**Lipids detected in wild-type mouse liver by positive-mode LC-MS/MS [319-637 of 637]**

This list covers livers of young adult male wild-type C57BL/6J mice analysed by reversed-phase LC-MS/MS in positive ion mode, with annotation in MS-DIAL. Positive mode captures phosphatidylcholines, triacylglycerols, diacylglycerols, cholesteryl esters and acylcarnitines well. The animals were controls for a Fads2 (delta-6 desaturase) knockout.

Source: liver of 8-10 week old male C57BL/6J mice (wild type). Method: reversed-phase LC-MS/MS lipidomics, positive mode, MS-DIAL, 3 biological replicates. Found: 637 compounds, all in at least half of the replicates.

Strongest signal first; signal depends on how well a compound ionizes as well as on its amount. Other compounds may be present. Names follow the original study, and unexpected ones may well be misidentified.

* TG 18:1_18:1_22:4
* PI 40:4
* TG 16:1_18:1_24:1
* PE 38:5
* LPC 19:0
* TG 14:1_16:1_18:2
* VAE 18:2
* PE 20:0_18:2
* TG 15:0_16:1_18:2
* PS 36:5
* CASE 18:1
* PC 38:8
* DG 18:1_20:4
* BMP 18:1_22:6
* TG 17:1_18:2_18:3
* TG 16:1_20:5_22:6
* PE 39:7
* PC O-34:2
* CL 34:2_36:4
* DG 16:0_16:0
* Cer 18:1;O2/25:0
* TG 15:0_16:0_18:1
* PC 42:5
* TG O-18:1_16:0_18:1
* TG 15:0_18:2_18:3
* TG 17:0_18:2_18:2
* PI 34:1
* 25-Hydroxyvitamin D3
* PC O-36:3
* PC 39:6
* SM 39:1;O3
* LPC 20:5
* Cer 18:1;O2/16:0
* TG 19:0_18:1_18:2
* PE 16:1_26:5
* PC 37:2
* PE 41:6
* TG O-20:3_16:0_16:0
* DG 18:1_20:1
* PC O-44:1
* CAR 20:1
* LPE 18:2
* TG 18:2_22:6_24:6
* PE 16:0_16:1
* TG 17:0_20:5_22:6
* CAR 18:2
* DG O-16:2/20:0
* CL 36:4_40:8
* PE 36:6
* DG 16:0_16:1
* PS 39:6
* PC 41:7
* HexCer 18:1;O2/22:0
* TG 20:1_18:2_22:6
* PE 38:6
* TG 14:1_18:2_22:6
* PE 18:0_20:2
* TG 15:1_16:1_18:2
* HexCer 18:1;O2/23:0
* TG 18:1_18:1_22:1
* TG 18:1_22:4_22:6
* SM 45:1;O3
* PE 19:0_18:2
* PE 38:2
* DG 18:0_20:3
* DG 18:2_20:2
* HexCer 18:1;O2/24:1
* PE 18:0_20:1
* TG 10:0_16:0_18:2
* LPC 20:1
* PC 22:1_18:2
* PI 40:7
* TG O-18:1_16:0_22:5
* TG 16:0_24:1_18:2
* DG 18:2_20:4
* PE 18:1_20:1
* TG 12:0_18:2_20:4
* PI 37:2
* Cer 18:2;O2/24:1
* TG 16:0_16:0_16:1
* PE 34:2
* TG O-16:0_18:1_18:1
* TG 22:6_22:6_22:6
* PE 35:3
* PE P-18:0/22:5
* SM 34:2;O2
* PS 38:4
* PE P-16:0/22:4
* TG 20:4_20:5_22:6
* LPC 15:0
* TG 18:1_24:1_18:2
* CE 20:1
* TG 18:1_22:6_24:6
* DG 18:2_22:5
* DG 18:2_18:3
* PE 38:1
* PE 40:1
* PE 46:12
* PE P-18:1/22:5
* TG 16:0_18:2_16:4
* SM 21:1;O2/20:1
* SM 36:2;O3
* CL 36:4_36:5
* PC 42:6
* TG 20:1_18:2_24:6
* TG 8:0_16:0_18:2
* PC 40:1
* DG 18:1_20:5
* TG 12:0_18:2_22:6
* SM 44:2;O2
* TG 14:1_18:2_18:3
* PS 41:6
* LPC 20:2
* PE P-16:0/18:2
* PE 34:1
* TG 12:0_18:1_18:3
* TG O-18:2_16:0_16:0
* DG 20:1_18:2
* TG 18:0_18:1_24:5
* HexCer 18:1;O2/16:0
* PS 38:6
* PC 42:2
* PE P-20:0/22:6
* PC O-36:4
* LPC 22:5
* TG 18:1_22:4_22:5
* SM 34:0;O3
* DG 18:0_22:6
* PE P-18:2/20:2
* TG 8:0_16:0_22:6
* TG 14:0_16:0_16:1
* PC O-32:1
* PC 40:3
* PS 40:6
* TG 17:0_18:1_20:1
* PE P-18:0/22:4
* PE P-20:0/20:4
* PE 22:1_18:2
* PI 39:5
* PE 33:2
* PE P-16:0/18:1
* PC 40:2
* LPC 18:3
* DG 18:1_22:1
* PC 32:2
* TG O-20:1_16:0_16:0
* VAE 16:1
* PS 34:2
* TG 18:1_22:1_22:6
* CAR 19:1
* DG 16:0_18:0
* PC O-40:5
* DG 16:0_18:3
* PI 36:1
* CE 17:0
* PI 35:2
* PC 39:3
* PC 31:1
* PI 32:1
* TG 18:1_21:1_18:2
* DG 16:0_20:5
* PC 36:6
* PC 34:5
* CAR 20:0
* PC 40:10
* PE 37:5
* TG 16:0_22:0_18:1
* PS 37:4
* LPE 20:5
* PE 48:11
* Cer 17:1;O2/24:1
* PE P-16:0/20:5
* TG 20:0_18:1_20:1
* TG O-16:0_18:1_22:4
* LPC 14:0
* DG 14:0_18:2
* CAR 20:2
* LPC O-18:1
* PC 43:9
* PE 42:5
* TG 18:1_18:2_24:2
* CE 20:2
* SM 34:1;O3
* PC 46:0
* Cer 18:2;O2/22:0
* PC 40:9
* CL 36:3_38:4
* TG 16:0_19:0_18:1
* PE P-18:1/18:2
* VAE 18:1
* SM 43:2;O2
* LPC 24:0
* PS 40:8
* TG O-18:1_18:1_18:1
* LPE 17:0
* PE P-18:0/18:2
* DG 15:0_18:2
* PC O-43:9
* PS 42:10
* SM 42:4;O2
* Cer 18:2;O2/25:0
* TG 14:0_16:0_16:0
* SM 41:0;O2
* SM 42:1;O3
* PI 34:3
* TG 18:1_22:1_20:3
* DG 17:0_18:2
* DG 18:2_20:5
* CAR 22:1
* TG 22:1_18:2_22:5
* DG 18:1_22:5
* PE 35:1
* PS 38:5
* TG O-16:0_16:0_20:4
* TG 18:1_20:1_22:1
* TG 20:1_18:2_24:5
* SM 44:1;O3
* PI 38:7
* NAE 17:1
* TG 10:0_16:0_18:1
* PI 39:6
* TG 8:0_18:1_20:3
* TG 20:3_22:6_22:6
* TG O-18:0_18:1_18:1
* PC 36:7
* NAE 18:0
* CE 16:2
* SM 32:1;O2
* TG 18:2_20:2_24:5
* TG 16:0_18:1_24:1
* TG 21:0_18:1_18:2
* TG 20:5_22:6_22:6
* SM 36:2;O2
* BMP 20:5_22:6
* TG O-16:0_16:0_16:0
* Cer 18:1;O2/22:1
* TG 8:0_16:0_18:1
* BMP 20:4_22:6
* CL 32:2_36:4
* DG O-19:1/24:1
* VAE 17:0
* SM 40:0;O2
* PC 30:1
* LPC 22:0
* Cer 17:1;O2/22:0
* DG 18:0_20:5
* TG 8:0_16:1_18:2
* TG 18:1_20:1_24:5
* SM 42:0;O3
* TG 9:0_16:0_18:2
* PE 18:1_22:1
* PE P-22:1/20:4
* CE 19:0
* PE 34:0
* TG O-18:0_16:0_16:0
* TG 11:0_16:0_22:6
* PC 32:3
* PE O-42:10
* PE 48:12
* PE P-18:0/18:1
* CE 22:1
* DG O-18:1_16:0
* PS 39:5
* LPE O-16:1
* PC O-44:5
* TG O-20:0_16:0_18:1
* PC 42:3
* DG 17:1_18:1
* TG O-18:2_18:0_18:0
* CL 36:4_38:7
* TG 18:1_18:1_24:1
* PC O-42:7
* PE P-18:0/20:1
* DG 15:0_18:1
* CE 22:4
* DG 18:1_24:1
* PI 38:2
* VAE 15:0
* TG 15:0_14:1_18:2
* PI 35:1
* DG 17:1_18:2
* DG 16:2_18:2
* TG 9:0_18:1_18:2
* CAR 20:4
* TG O-18:0_20:1_18:2
* CL 32:2_36:3
* CAR 15:2
* LPE 20:1
* LPE 16:1
* PI 35:3
* LPC 24:1
* DG 17:0_18:1
* DG O-18:0_16:0
* Cer 18:1;O2/20:0
* PI 37:5
* BMP 18:3_22:6
* LPE 22:5
* PC 41:5
* PE O-36:2
* BMP 18:1_18:3
* DG 18:0_22:5
* DG 14:0_16:0
* TG 18:0_18:1_18:2
* PC 31:2
* TG 15:0_16:0_16:1
* PE P-20:0/18:2
* PE P-18:1/18:1
* PE 34:3
* CE 24:5
* PC 30:2
* PE 32:2
* DG 12:0_18:2
* DG 12:0_18:1
* CAR 20:5
* LPC 19:1
* DG 19:1_18:2
* DG 18:1_24:5
* CAR 10:0
* CAR 14:1